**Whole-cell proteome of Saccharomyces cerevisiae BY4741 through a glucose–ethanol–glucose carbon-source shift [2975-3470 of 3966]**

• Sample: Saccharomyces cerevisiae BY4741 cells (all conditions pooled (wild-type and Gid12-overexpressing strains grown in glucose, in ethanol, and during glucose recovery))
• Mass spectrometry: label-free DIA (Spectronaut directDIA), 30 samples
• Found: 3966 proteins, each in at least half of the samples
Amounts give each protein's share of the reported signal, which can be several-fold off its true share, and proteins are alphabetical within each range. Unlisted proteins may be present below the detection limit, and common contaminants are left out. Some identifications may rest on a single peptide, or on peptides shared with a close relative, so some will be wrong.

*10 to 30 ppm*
• AGA2 [P32781]
• AIM25 [P47140]
• AIR2 [Q12476]
• ALG11 [P53954]
• ALG13 [P53178]
• ALT2 [P52892]
• APL3 [P38065]
• AQR1 [P53943]
• ATG22 [P25568]
• ATO2 [P32907]
• AUR1 [P36107]
• AVT7 [P40501]
• BCD1 [P38772]
• BCH2 [P36122]
• BCS1 [P32839]
• BER1 [Q06688]
• BET2 [P20133]
• BIG1 [P38813]
• BIO2 [P32451]
• BMT5 [P40493]
• BRN1 [P38170]
• BUD13 [P46947]
• BUD3 [P25558]
• CAC2 [Q04199]
• CAF120 [P53836]
• CAK1 [P43568]
• CCL1 [P37366]
• CDC24 [P11433]
• CFT2 [Q12102]
• CMR1 [Q12510]
• CNM67 [P53865]
• COG2 [P53271]
• COG7 [P53195]
• COG8 [Q04632]
• CPR8 [P53728]
• CSA1 [Q06616]
• CSE2 [P33308]
• CSN12 [P47130]
• CST26 [P38226]
• CTK1 [Q03957]
• CTO1 [P25616]
• CUE3 [P53137]
• CWC15 [Q03772]
• DAD1 [Q12248]
• DAT1 [P13483]
• DCR2 [Q05924]
• DMA1 [P38823]
• DMA2 [P53924]
• DSC2 [Q08232]
• DUS4 [Q06063]
• EAF1 [Q06337]
• EBS1 [Q03466]
• EMC3 [P36039]
• ENA1 [P13587]
• EOS1 [P53938]
• EPT1 [P22140]
• ERG29 [P40207]
• ERJ5 [P43613]
• ERP5 [P38819]
• ERV15 [P38312]
• ESBP6 [P53918]
• EXO84 [P38261]
• FAD1 [P38913]
• FET4 [P40988]
• FLC3 [P53121]
• FMN1 [Q03778]
• FMP32 [P43557]
• FMP33 [P46998]
• FMS1 [P50264]
• FRE7 [Q12333]
• FUN26 [P31381]
• FYV6 [P53913]
• GAL83 [Q04739]
• GDT1 [P38301]
• GFD1 [Q04839]
• GID7 [P25569]
• GLO1 [P50107]
• GPX1 [P36014]
• GRR1 [P24814]
• GYL1 [Q04322]
• HAA1 [Q12753]
• HIR2 [P32480]
• HIT1 [P46973]
• HPC2 [Q01448]
• HRD1 [Q08109]
• HSF1 [P10961]
• HSK3 [P69852]
• HSL7 [P38274]
• HUA1 [P40325]
• HYM1 [P32464]
• IES2 [P40154]
• IML1 [P47170]
• IMP2' [P32351]
• IPI1 [P38803]
• IRA1 [P18963]
• ISA1 [Q07821]
• ITR2 [P30606]
• LAA1 [P39526]
• LAS21 [P40367]
• LCD1 [Q04377]
• LDB7 [P38210]
• LRG1 [P35688]
• MAK31 [P23059]
• MBA1 [P38300]
• MBP1 [P39678]
• MDS3 [P53094]
• MET8 [P15807]
• MGR3 [Q04472]
• MIL1 [P43564]
• MKS1 [P34072]
• MMT1 [Q03218]
• MNN1 [P39106]
• MNT3 [P40549]
• MOB2 [P43563]
• MPE1 [P35728]
• MPS3 [P47069]
• MRF1 [P30775]
• MRPL27 [P36526]
• MRX3 [P38172]
• MSL5 [Q12186]
• MSS4 [P38994]
• MUD1 [P32605]
• MUM2 [P38236]
• MVP1 [P40959]
• NAF1 [P53919]
• NAM2 [P11325]
• NGL2 [Q03264]
• NHX1 [Q04121]
• NIT2 [P47016]
• NNT1 [Q05874]
• NPY1 [P53164]
• NRK1 [P53915]
• NST1 [P53935]
• NUP42 [P49686]
• NUT2 [Q06213]
• NVJ1 [P38881]
• OCA2 [P53949]
• OCA5 [P38738]
• OPI3 [P05375]
• ORC4 [P54791]
• OXA1 [P39952]
• PAH1 [P32567]
• PBP2 [P38151]
• PDR1 [P12383]
• PEF1 [P53238]
• PEP3 [P27801]
• PEP5 [P12868]
• PET117 [Q02771]
• PEX1 [P24004]
• PFF1 [P38244]
• PGD1 [P40356]
• PHO89 [P38361]
• PKH3 [Q03306]
• PMT7 [Q06644]
• POA1 [P38218]
• POP6 [P53218]
• POT1 [P27796]
• PPE1 [P38796]
• PPM1 [Q04081]
• PPM2 [Q08282]
• PRI2 [P20457]
• PRM1 [P53835]
• PRP28 [P23394]
• PSD1 [P39006]
• PSH1 [Q12161]
• PSK1 [P31374]
• PSY2 [P40164]
• PUF2 [Q12221]
• PUT1 [P09368]
• RAD10 [P06838]
• RAD33 [Q04231]
• RAD52 [P06778]
• RAV1 [P47104]
• RGA2 [Q06407]
• RGT1 [P32862]
• RHO4 [Q00246]
• RKM2 [Q03942]
• RKM3 [P38222]
• RLF2 [Q12495]
• RMD5 [Q12508]
• RNH203 [Q12338]
• ROX3 [P25046]
• RPN14 [P53196]
• RRP40 [Q08285]
• RRT2 [P38332]
• RSC30 [P38781]
• RSE1 [Q04693]
• RSM26 [P47141]
• RTC5 [Q12108]
• RTR1 [P40084]
• SAM37 [P50110]
• SAP30 [P38429]
• SCO1 [P23833]
• SCS3 [P53012]
• SCT1 [P32784]
• SCW11 [P53189]
• SCY1 [P53009]
• SEA4 [P38164]
• SEC11 [P15367]
• SEC2 [P17065]
• SEC39 [Q12745]
• SEC6 [P32844]
• SET3 [P36124]
• SIT1 [P39980]
• SIW14 [P53965]
• SKN1 [P33336]
• SKY1 [Q03656]
• SLM5 [P25345]
• SLS1 [P42900]
• SMF2 [P38778]
• SNF5 [P18480]
• SNN1 [P48232]
• SNP1 [Q00916]
• SNT1 [P25357]
• SOK1 [P40317]
• SPC42 [P36094]
• SPT3 [P06844]
• SPT7 [P35177]
• SRB4 [P32569]
• SRB6 [P32570]
• SRX1 [P36077]
• SSL1 [Q04673]
• SSL2 [Q00578]
• SSU1 [P41930]
• SSU72 [P53538]
• SWP82 [P43554]
• TAF1 [P46677]
• TAO3 [P40468]
• TFB3 [Q03290]
• TGL4 [P36165]
• TPK1 [P06244]
• TPO5 [P36029]
• TRF5 [P48561]
• TRM11 [Q12463]
• TRM2 [P33753]
• TRS120 [Q04183]
• TRS20 [P38334]
• TY1A-LR4 [P0C2I8]
• UBA2 [P52488]
• UBC6 [P33296]
• UBP12 [P39538]
• VIR1 [P53185]
• VPS28 [Q02767]
• VPS9 [P54787]
• VTA1 [Q06263]
• YBL081W [P38180]
• YBR071W [P38243]
• YBR242W [P38331]
• YCG1 [Q06680]
• YDL218W [Q07629]
• YDR109C [Q04585]
• YDR286C [Q05530]
• YER034W [P40022]
• YER137C [P40083]
• YGL082W [P53155]
• YGL159W [P53110]
• YGL185C [P53100]
• YGR126W [P53274]
• YGR250C [P53316]
• YHL018W [P38744]
• YJL218W [P40892]
• YJU2 [P28320]
• YKL107W [P34251]
• YML082W [Q04533]
• YML096W [Q04489]
• YMR102C [Q03177]
• YNL195C [P40168]
• YPL247C [Q12523]
• YVC1 [Q12324]

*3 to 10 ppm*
• ACK1 [Q07622]
• ADA2 [Q02336]
• AIM39 [Q08223]
• ALY1 [P36117]
• AME1 [P38313]
• ANS1 [P38832]
• ARE1 [P25628]
• ARK1 [P53974]
• ART5 [P53244]
• ASI3 [P53983]
• ATP23 [P53722]
• AVO1 [Q08236]
• AXL2 [P38928]
• AZF1 [P41696]
• BDH2 [P39713]
• BEM3 [P32873]
• BEM4 [P39011]
• BIK1 [P11709]
• BIM1 [P40013]
• BUD17 [P53727]
• BUD32 [P53323]
• CBP2 [P03874]
• CDC50 [P25656]
• CFD1 [P40558]
• CHS1 [P08004]
• CLA4 [P48562]
• CNE1 [P27825]
• COQ4 [O13525]
• COX19 [Q3E731]
• COX23 [P38824]
• CRG1 [P38892]
• CSM1 [P25651]
• CTI6 [Q08923]
• CTK3 [P46963]
• CUL3 [P53202]
• CUS1 [Q02554]
• CWC21 [Q03375]
• CYK3 [Q07533]
• DAS2 [Q12084]
• DBF20 [P32328]
• DIE2 [P50076]
• DML1 [Q03652]
• DPB2 [P24482]
• DSS1 [P39112]
• EGT2 [P42835]
• EMI1 [Q04406]
• ENV7 [Q12003]
• ERP6 [P53198]
• ESA1 [Q08649]
• EXG2 [P52911]
• FMP30 [Q02883]
• FPS1 [P23900]
• GAL3 [P13045]
• GCN5 [Q03330]
• GEM1 [P39722]
• GLE1 [Q12315]
• GLG2 [P47011]
• GPB1 [Q08886]
• GPC1 [P48236]
• GRC3 [Q07845]
• GTR1 [Q00582]
• GYP6 [P32806]
• GYP7 [P48365]
• HAP2 [P06774]
• HAP5 [Q02516]
• HFI1 [Q12060]
• HNT2 [P49775]
• HST1 [P53685]
• HST2 [P53686]
• HSU1 [Q12198]
• HXT4 [P32467]
• ICE2 [P40499]
• ICS2 [P38284]
• IDS2 [P46958]
• IES1 [P43579]
• INA17 [Q02888]
• IOC4 [Q04213]
• ISF1 [P32488]
• ISM1 [P48526]
• JEM1 [P40358]
• JIP4 [Q03361]
• JJJ1 [P53863]
• JNM1 [P36224]
• KTD1 [P39548]
• KTR7 [P40504]
• LGE1 [Q02796]
• LIP2 [Q06005]
• LST4 [P34239]
• MAG1 [P22134]
• MCP2 [Q06567]
• MDM10 [P18409]
• MEF2 [P39677]
• MET3 [P08536]
• MOD5 [P07884]
• MRC1 [P25588]
• MRL1 [Q06815]
• MRP10 [O75012]
• MSB1 [P21339]
• MTO1 [P53070]
• MTW1 [P39731]
• MUD2 [P36084]
• NDC80 [P40460]
• NHP10 [Q03435]
• NKP1 [Q12493]
• NPR3 [P38742]
• NTA1 [P40354]
• OCA4 [P25366]
• OCT1 [P35999]
• OPT1 [P40897]
• OPY1 [P38271]
• ORC1 [P54784]
• ORC3 [P54790]
• ORC6 [P38826]
• OSW7 [P43611]
• PCL8 [Q08966]
• PDC2 [P32896]
• PDE1 [P22434]
• PER33 [Q12144]
• PET100 [P38958]
• PEX29 [Q03370]
• PEX6 [P33760]
• PHO23 [P50947]
• PIG2 [P40187]
• PKP2 [P53170]
• PKR1 [Q03880]
• PLP1 [Q04004]
• POL31 [P46957]
• PPH3 [P32345]
• PRP3 [Q03338]
• PRP38 [Q00723]
• PRP4 [P20053]
• PRP42 [Q03776]
• PRR1 [P28708]
• PTP1 [P25044]
• PXA2 [P34230]
• RAD7 [P06779]
• RAD9 [P14737]
• RAM1 [P22007]
• RBS1 [Q05672]
• RCR1 [P38212]
• RCY1 [P39531]
• RGA1 [P39083]
• RGP1 [P16664]
• RIB2 [Q12362]
• RIF1 [P29539]
• RIM15 [P43565]
• RMD8 [P43620]
• RMR1 [P53060]
• RTK1 [Q12100]
• RTS2 [P40962]
• RTT107 [P38850]
• SDS3 [P40505]
• SEC15 [P22224]
• SEG2 [P34250]
• SER3 [P40054]
• SGF29 [P25554]
• SHG1 [P38337]
• SHO1 [P40073]
• SIP5 [P40210]
• SIR3 [P06701]
• SKG6 [P32900]
• SNF6 [P18888]
• SNU23 [Q12368]
• SPC24 [Q04477]
• SPC25 [P40014]
• SPC97 [P38863]
• SPP1 [Q03012]
• SRB5 [P32585]
• STE11 [P23561]
• STE13 [P33894]
• STE5 [P32917]
• STE50 [P25344]
• SWD2 [P36104]
• SYF2 [P53277]
• TAF11 [Q04226]
• TAF2 [P23255]
• TFC1 [P32367]
• TFC4 [P33339]
• TFC6 [Q06339]
• THG1 [P53215]
• TIM12 [P32830]
• TMC1 [Q08422]
• TMN2 [Q04562]
• TMN3 [P40071]
• TOF2 [Q02208]
• TOS7 [Q08157]
• TPK3 [P05986]
• TVP38 [P36164]
• UBC12 [P52491]
• UMP1 [P38293]
• URH1 [Q04179]
• VAM3 [Q12241]
• VHS3 [Q08438]
• VID24 [P38263]
• VMS1 [Q04311]
• VPS16 [Q03308]
• VPS62 [P53285]
• WSC2 [P53832]
• XDJ1 [P39102]
• YBL059W [P34224]
• YBR197C [P38306]
• YCS4 [Q06156]
• YDL183C [P48569]
• YDL199C [Q12407]
• YDR222W [Q04925]
• YDR239C [Q03780]
• YDR262W [Q12331]
• YDR461C-A [Q2V2P7]
• YFH7 [P43591]
• YGL114W [P53134]
• YHR033W [P38690]
• YIP1 [P53039]
• YKL075C [P36083]
• YLR326W [Q06170]
• YMC2 [P38087]
• YMR160W [Q03823]
• YOR238W [Q08634]
• YOR385W [Q08909]
• YPK3 [P38070]
• YPL113C [Q02961]
• YRF1-1/YRF1-5/YRF1-8 [P0CX20]
• YSH1 [Q06224]
• YSP3 [P25036]
• YTA6 [P40328]
• ZIM17 [P42844]
• ZRT2 [Q12436]
• ZRT3 [P34240]